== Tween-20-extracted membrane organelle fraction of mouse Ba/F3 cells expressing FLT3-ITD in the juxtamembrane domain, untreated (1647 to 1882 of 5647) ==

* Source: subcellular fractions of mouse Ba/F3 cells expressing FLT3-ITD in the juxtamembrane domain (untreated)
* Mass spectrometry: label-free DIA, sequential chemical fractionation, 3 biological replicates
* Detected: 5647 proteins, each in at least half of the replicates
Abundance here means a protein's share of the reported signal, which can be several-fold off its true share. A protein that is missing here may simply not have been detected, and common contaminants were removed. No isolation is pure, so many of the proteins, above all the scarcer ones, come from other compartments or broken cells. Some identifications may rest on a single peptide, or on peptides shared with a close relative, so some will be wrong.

* Rnf130 [Q8VEM1]: 74 ppm, usual location: membrane and cytoplasm
* H2-D1: 74 ppm
* Vwa8 [Q8CC88]: 74 ppm, usual location: mitochondrion
* Abcc1 [O35379]: 74 ppm, usual location: cell membrane and basolateral cell membrane
* Iqgap3: 74 ppm
* Dnm1l [Q8K1M6]: 74 ppm, usual location: cytoplasm and cytosol
* Coq6 [Q8R1S0]: 73 ppm, usual location: mitochondrion and Golgi
* Arfgap2 [Q99K28]: 73 ppm, usual location: cytoplasm and Golgi
* Ndufb7 [Q9CR61]: 73 ppm, usual location: mitochondrion
* Lars2 [Q8VDC0]: 73 ppm, usual location: mitochondrion
* Stxbp2 [Q64324]: 73 ppm
* Nop56 [Q9D6Z1]: 73 ppm, usual location: nucleus and nucleolus
* Pabpn1 [Q8CCS6]: 73 ppm, usual location: cytoplasm and nucleus
* Ap1m1 [P35585]: 73 ppm, usual location: Golgi and cytoplasmic vesicle
* Clcc1 [Q99LI2]: 73 ppm, usual location: endoplasmic reticulum
* Cfdp1 [O88271]: 73 ppm, usual location: chromosome and centromere
* Coq5 [Q9CXI0]: 73 ppm, usual location: mitochondrion
* Pla2g15 [Q8VEB4]: 73 ppm, usual location: secreted and lysosome
* Atp13a2 [Q9CTG6]: 73 ppm, usual location: lysosome and late endosome membrane
* Arf5 [P84084]: 73 ppm, usual location: Golgi and cytoplasm
* Ipo4 [Q8VI75]: 73 ppm, usual location: cytoplasm and nucleus
* Pgam5 [Q8BX10]: 73 ppm, usual location: mitochondrion
* Aup1 [P70295]: 73 ppm, usual location: endoplasmic reticulum and lipid droplet
* Retreg3 [Q9CQV4]: 73 ppm, usual location: endoplasmic reticulum
* Ogt [Q8CGY8]: 73 ppm, usual location: cytoplasm and nucleus
* Acaca [Q5SWU9]: 73 ppm, usual location: cytoplasm and cytosol
* Mocs3 [A2BDX3]: 73 ppm, usual location: cytoplasm and cytosol
* Ube2e1 [P52482]: 73 ppm, usual location: nucleus
* Ccs [Q9WU84]: 72 ppm, usual location: cytoplasm
* Tax1bp1 [Q3UKC1]: 72 ppm, usual location: cytoplasm and mitochondrion
* Ttll12 [Q3UDE2]: 72 ppm, usual location: cytoplasm and midbody
* Itgb5 [O70309]: 72 ppm, usual location: cell membrane
* Timm22 [Q9CQ85]: 72 ppm, usual location: mitochondrion
* Mrps10 [Q80ZK0]: 72 ppm, usual location: mitochondrion
* Nudt19 [P11930]: 72 ppm, usual location: peroxisome
* Stub1 [Q9WUD1]: 72 ppm, usual location: cytoplasm and nucleus
* Epdr1 [Q99M71]: 72 ppm, usual location: lysosome and secreted
* Cops8 [Q8VBV7]: 72 ppm, usual location: cytoplasm and nucleus
* Rad21 [Q61550]: 72 ppm, usual location: nucleus and chromosome
* Aacs [Q9D2R0]: 72 ppm, usual location: cytoplasm and cytosol
* Mrpl19 [Q9D338]: 72 ppm, usual location: mitochondrion
* Parvg [Q9ERD8]: 72 ppm, usual location: cell junction and focal adhesion
* Mar-02: 72 ppm
* Plcg2 [Q8CIH5]: 72 ppm, usual location: membrane raft
* Fkbp5 [Q64378]: 72 ppm, usual location: cytoplasm and nucleus
* Cnih4 [Q9CX13]: 71 ppm, usual location: membrane and endoplasmic reticulum
* Vamp3 [P63024]: 71 ppm, usual location: early endosome membrane and recycling endosome membrane
* Chtf8 [P0CG15]: 71 ppm, usual location: nucleus
* Qrsl1 [Q9CZN8]: 71 ppm, usual location: mitochondrion
* Slc39a8 [Q91W10]: 71 ppm, usual location: cell membrane and apical cell membrane
* Mrpl32 [Q9DCI9]: 71 ppm, usual location: mitochondrion
* Morc3 [F7BJB9]: 71 ppm, usual location: nucleus and nucleoplasm
* Mrpl48 [Q8JZS9]: 71 ppm, usual location: mitochondrion
* Trip11: 71 ppm
* Edem3 [Q2HXL6]: 71 ppm, usual location: endoplasmic reticulum
* Ppp2ca [P63330]: 71 ppm, usual location: cytoplasm and nucleus
* RTRAF [Q9CQE8]: 70 ppm, usual location: nucleus and cytoplasm
* Mat2b [Q99LB6]: 70 ppm
* Pde12 [Q3TIU4]: 70 ppm, usual location: mitochondrion
* Pdzd8 [B9EJ80]: 70 ppm, usual location: endoplasmic reticulum
* Wbp11 [Q923D5]: 70 ppm, usual location: nucleus and cytoplasm
* Gmfb [Q9CQI3]: 70 ppm
* Pum3 [Q8BKS9]: 70 ppm, usual location: nucleus and nucleolus
* Trappc3 [O55013]: 70 ppm, usual location: Golgi and endoplasmic reticulum
* Fdps [Q920E5]: 70 ppm, usual location: cytoplasm
* Cybc1 [Q3TYS2]: 70 ppm, usual location: endoplasmic reticulum
* Hspa4l [P48722]: 70 ppm, usual location: cytoplasm and nucleus
* Uspl1 [Q3ULM6]: 70 ppm, usual location: nucleus and cajal body
* Son [Q9QX47]: 70 ppm, usual location: nucleus
* Dlg1 [Q811D0]: 70 ppm, usual location: cell membrane and basolateral cell membrane
* Txnrd2 [Q9JLT4]: 70 ppm, usual location: mitochondrion
* Pstk [Q8BP74]: 70 ppm
* Bag2 [Q91YN9]: 70 ppm
* Abcb7 [Q61102]: 70 ppm, usual location: mitochondrion
* Nploc4 [P60670]: 69 ppm, usual location: cytoplasm and cytosol
* Vwa5a [Q99KC8]: 69 ppm
* Amfr [Q9R049]: 69 ppm, usual location: endoplasmic reticulum
* Psmb9: 69 ppm
* Txnip [Q8BG60]: 69 ppm, usual location: cytoplasm
* Dnajb12 [Q9QYI4]: 69 ppm, usual location: endoplasmic reticulum and nucleus
* Tmod3 [Q9JHJ0]: 69 ppm, usual location: cytoplasm and cytoskeleton
* Srsf4 [Q8VE97]: 69 ppm, usual location: nucleus
* Edem2 [Q8BJT9]: 69 ppm, usual location: endoplasmic reticulum
* Sco2 [Q8VCL2]: 69 ppm, usual location: mitochondrion
* Mlkl [Q9D2Y4]: 69 ppm, usual location: cytoplasm and cell membrane
* Vbp1 [P61759]: 69 ppm, usual location: cytoplasm and nucleus
* Hexa [P29416]: 69 ppm, usual location: lysosome
* Nt5c3b [Q3UFY7]: 69 ppm, usual location: cytoplasm
* Tmx2 [Q9D710]: 69 ppm, usual location: endoplasmic reticulum and mitochondrion
* Xpo4 [Q9ESJ0]: 69 ppm, usual location: cytoplasm and nucleus
* Asl [Q91YI0]: 69 ppm
* Sar1a [P36536]: 68 ppm, usual location: endoplasmic reticulum and Golgi
* Mrps35 [Q8BJZ4]: 68 ppm, usual location: mitochondrion
* Tyms [P07607]: 68 ppm, usual location: nucleus and cytoplasm
* Kdsr [Q6GV12]: 68 ppm, usual location: endoplasmic reticulum
* Sssca1: 68 ppm
* Bckdk [O55028]: 68 ppm, usual location: mitochondrion
* Mfsd10 [Q9D2V8]: 68 ppm, usual location: nucleus and cell membrane
* Sod1 [P08228]: 68 ppm, usual location: cytoplasm and nucleus
* Nagpa [Q8BJ48]: 68 ppm, usual location: Golgi
* Pafah2 [Q8VDG7]: 68 ppm, usual location: cytoplasm and membrane
* Sirt2 [Q8VDQ8]: 68 ppm, usual location: nucleus and cytoplasm
* Tfg: 68 ppm
* Tfam [P40630]: 68 ppm, usual location: mitochondrion and nucleus
* Bad [Q61337]: 68 ppm, usual location: mitochondrion and cytoplasm
* Ccdc22 [Q9JIG7]: 68 ppm, usual location: endosome and cytoplasm
* Rfc2 [Q9WUK4]: 68 ppm, usual location: nucleus
* Pdcd7 [Q9WTY1]: 67 ppm, usual location: nucleus
* Jpt2 [Q6PGH2]: 67 ppm, usual location: cytoplasm and nucleus
* Pdlim5 [Q8CI51]: 67 ppm, usual location: postsynaptic density and presynapse
* Crkl [P47941]: 67 ppm
* Pdhx [Q8BKZ9]: 67 ppm, usual location: mitochondrion
* Tial1 [P70318]: 67 ppm, usual location: nucleus and cytoplasm
* Gapdh [P16858]: 67 ppm, usual location: cytoplasm and cytosol
* Dhodh [O35435]: 67 ppm, usual location: mitochondrion
* Sms [P97355]: 67 ppm
* L2hgdh [Q91YP0]: 67 ppm, usual location: mitochondrion
* Cops6 [O88545]: 67 ppm, usual location: cytoplasm and nucleus
* Pcnp [Q6P8I4]: 67 ppm, usual location: nucleus
* Caprin1 [Q60865]: 67 ppm, usual location: cytoplasm and cytoplasmic ribonucleoprotein granule
* Rab32 [Q9CZE3]: 67 ppm, usual location: mitochondrion and cytoplasmic vesicle
* Itm2b [O89051]: 67 ppm, usual location: Golgi and cell membrane
* Akr7a2 [Q8CG76]: 66 ppm, usual location: mitochondrion and Golgi
* Tmem160 [Q9D938]: 66 ppm, usual location: mitochondrion
* Adk [P55264]: 66 ppm, usual location: nucleus and cytoplasm
* Cpne1 [Q8C166]: 66 ppm, usual location: nucleus and cytoplasm
* Pglyrp2 [Q8VCS0]: 66 ppm, usual location: secreted and membrane
* Ddx3x [Q62167]: 66 ppm, usual location: cell membrane and nucleus
* Atp6v1g1 [Q9CR51]: 66 ppm, usual location: apical cell membrane
* Msi2 [Q920Q6]: 66 ppm, usual location: cytoplasm
* Chmp5 [Q9D7S9]: 66 ppm, usual location: cytoplasm and cytosol
* Gatad1 [Q920S3]: 66 ppm, usual location: nucleus
* Coro1c [Q9WUM4]: 66 ppm, usual location: cell membrane and cell projection
* Slirp [Q9D8T7]: 66 ppm, usual location: mitochondrion and nucleus
* Mrpl53 [Q9D1H8]: 66 ppm, usual location: mitochondrion
* Gstz1 [Q9WVL0]: 66 ppm, usual location: cytoplasm
* Nubpl [Q9CWD8]: 66 ppm, usual location: mitochondrion
* Hax1 [O35387]: 66 ppm, usual location: mitochondrion and endoplasmic reticulum
* Pld3 [O35405]: 66 ppm, usual location: endoplasmic reticulum and lysosome
* Mpp1 [P70290]: 65 ppm, usual location: cell membrane and cell projection
* Prpsap1 [Q9D0M1]: 65 ppm
* Pycr3 [Q9DCC4]: 65 ppm, usual location: cytoplasm
* Tmem230 [Q8CIB6]: 65 ppm, usual location: membrane and cytoplasmic vesicle
* Srp68 [Q8BMA6]: 65 ppm, usual location: cytoplasm and nucleus
* Prkar2a [P12367]: 65 ppm, usual location: cytoplasm and cell membrane
* Atp13a1 [Q9EPE9]: 65 ppm, usual location: endoplasmic reticulum
* Ptbp3 [Q8BHD7]: 65 ppm
* Dbt [P53395]: 65 ppm, usual location: mitochondrion
* Ppp2r2a [Q6P1F6]: 65 ppm
* Dcxr [Q91X52]: 65 ppm, usual location: membrane and apical cell membrane
* Naa50 [Q6PGB6]: 65 ppm, usual location: cytoplasm and nucleus
* Inpp5k [Q8C5L6]: 65 ppm, usual location: endoplasmic reticulum and cytoplasm
* Akr1c13 [Q8VC28]: 65 ppm
* Metap2 [O08663]: 65 ppm, usual location: cytoplasm
* Ap1b1 [O35643]: 65 ppm, usual location: cytoplasmic vesicle and clathrin-coated vesicle membrane
* Sgpl1 [Q8R0X7]: 65 ppm, usual location: endoplasmic reticulum
* Adi1 [Q99JT9]: 65 ppm, usual location: cytoplasm and nucleus
* Pglyrp1 [O88593]: 65 ppm, usual location: cytoplasm and secreted
* Mrpl2 [Q9D773]: 65 ppm, usual location: mitochondrion
* Cmc2 [Q8K199]: 65 ppm, usual location: mitochondrion
* Gcc2 [Q8CHG3]: 65 ppm, usual location: cytoplasm and Golgi
* Eif1ax [Q8BMJ3]: 65 ppm, usual location: cytoplasm
* Myef2 [Q8C854]: 65 ppm, usual location: nucleus
* Trpv2 [Q9WTR1]: 65 ppm, usual location: cell membrane and cytoplasm
* Pitpnb [P53811]: 64 ppm, usual location: Golgi and endoplasmic reticulum
* Tm9sf1 [Q9DBU0]: 64 ppm, usual location: lysosome and cytoplasmic vesicle
* Tap2 [P36371]: 64 ppm, usual location: endoplasmic reticulum
* Maip1 [Q8BHE8]: 64 ppm, usual location: mitochondrion
* Derl1 [Q99J56]: 64 ppm, usual location: endoplasmic reticulum
* Fip1l1 [Q9D824]: 64 ppm, usual location: nucleus
* Gadd45gip1 [Q9CR59]: 64 ppm, usual location: mitochondrion and nucleus
* Tacc1 [Q6Y685]: 64 ppm, usual location: cytoplasm and nucleus
* Mrpl30 [Q9D7N6]: 64 ppm, usual location: mitochondrion
* Ankfy1 [Q810B6]: 64 ppm, usual location: cytoplasm and endosome membrane
* Xpnpep3 [B7ZMP1]: 64 ppm, usual location: mitochondrion and cytoplasm
* Ncln [Q8VCM8]: 64 ppm, usual location: endoplasmic reticulum
* Nras [P08556]: 64 ppm, usual location: cell membrane and Golgi
* Mrps33 [Q9D2R8]: 64 ppm, usual location: mitochondrion
* Eloc [P83940]: 64 ppm, usual location: nucleus
* Mta2 [Q9R190]: 64 ppm, usual location: nucleus
* Babam1 [Q3UI43]: 64 ppm, usual location: cytoplasm and nucleus
* Rab24 [P35290]: 63 ppm, usual location: cytoplasm and cytosol
* Hp1bp3 [Q3TEA8]: 63 ppm, usual location: nucleus and chromosome
* Srp72: 63 ppm
* Tex2 [Q6ZPJ0]: 63 ppm, usual location: endoplasmic reticulum and nucleus
* Cops3 [O88543]: 63 ppm, usual location: cytoplasm and nucleus
* Lrmp: 63 ppm
* Ndufa7 [Q9Z1P6]: 63 ppm, usual location: mitochondrion
* Pwp1 [Q99LL5]: 63 ppm, usual location: nucleus and nucleolus
* Cars: 63 ppm
* Mrpl1 [Q99N96]: 63 ppm, usual location: mitochondrion
* Man2a1 [P27046]: 63 ppm, usual location: Golgi
* Lsg1 [Q3UM18]: 63 ppm, usual location: cytoplasm and endoplasmic reticulum
* Gmppb [Q8BTZ7]: 63 ppm, usual location: cytoplasm
* Lin7c [O88952]: 63 ppm, usual location: cell membrane and basolateral cell membrane
* Ppt1 [O88531]: 63 ppm, usual location: lysosome and secreted
* Stx4 [P70452]: 63 ppm, usual location: cell membrane and cell projection
* Far1 [Q922J9]: 63 ppm, usual location: peroxisome
* Coq3 [Q8BMS4]: 62 ppm, usual location: mitochondrion
* Emc1 [Q8C7X2]: 62 ppm, usual location: endoplasmic reticulum
* Nln [Q91YP2]: 62 ppm, usual location: mitochondrion and cytoplasm
* Sh3glb1 [Q9JK48]: 62 ppm, usual location: cytoplasm and Golgi
* Plscr1 [Q9JJ00]: 62 ppm, usual location: cell membrane and nucleus
* Mia3 [Q8BI84]: 62 ppm, usual location: endoplasmic reticulum
* Eif4a3 [Q91VC3]: 62 ppm, usual location: nucleus and cytoplasm
* Dnm2 [P39054]: 62 ppm, usual location: cytoplasm and cytoskeleton
* Ndufb8 [Q9D6J5]: 62 ppm, usual location: mitochondrion
* U2surp [Q6NV83]: 62 ppm, usual location: nucleus
* Scly [Q9JLI6]: 62 ppm, usual location: cytoplasm and cytosol
* Nudt8 [Q9CR24]: 62 ppm, usual location: mitochondrion
* Cstb [Q62426]: 62 ppm, usual location: cytoplasm
* Crtap [Q9CYD3]: 62 ppm, usual location: secreted and extracellular space
* Ccar1 [Q8CH18]: 62 ppm, usual location: cytoplasm and perinuclear region
* Gtf2f2 [Q8R0A0]: 62 ppm, usual location: nucleus
* Smc5 [Q8CG46]: 62 ppm, usual location: nucleus and chromosome
* Ppp1r14b [Q62084]: 62 ppm, usual location: cytoplasm
* Yipf5 [Q9EQQ2]: 62 ppm, usual location: Golgi and cytoplasmic vesicle
* Tes [P47226]: 62 ppm, usual location: cytoplasm and cell junction
* Zcchc8 [Q9CYA6]: 62 ppm, usual location: nucleus and nucleoplasm
* Ubfd1 [Q78JW9]: 62 ppm
* Luc7l [Q9CYI4]: 62 ppm
* Pml [Q60953]: 62 ppm, usual location: nucleus and nucleoplasm
* Ykt6 [Q9CQW1]: 62 ppm, usual location: cytoplasm and cytosol
* Scarb1 [Q61009]: 61 ppm, usual location: cell membrane and membrane
* Abhd1 [Q9QZC8]: 61 ppm, usual location: membrane
* Nop58 [Q6DFW4]: 61 ppm, usual location: nucleus and nucleolus
* Tpx2 [A2APB8]: 61 ppm, usual location: nucleus and cytoplasm
* Sdr39u1 [Q5M8N4]: 61 ppm
* Timm10 [P62073]: 61 ppm, usual location: mitochondrion
* Vamp4 [O70480]: 61 ppm, usual location: Golgi
* Dnajc7 [Q9QYI3]: 61 ppm, usual location: cytoplasm and nucleus
* Dynll1 [P63168]: 61 ppm, usual location: cytoplasm and cytoskeleton
* Tmem30a [Q8VEK0]: 61 ppm, usual location: membrane and cell membrane
* Mapk14 [P47811]: 61 ppm, usual location: cytoplasm and nucleus
* Anapc16 [Q9CPV2]: 61 ppm, usual location: cytoplasm and nucleus
* Ahcyl1 [Q80SW1]: 61 ppm, usual location: endoplasmic reticulum and cytoplasm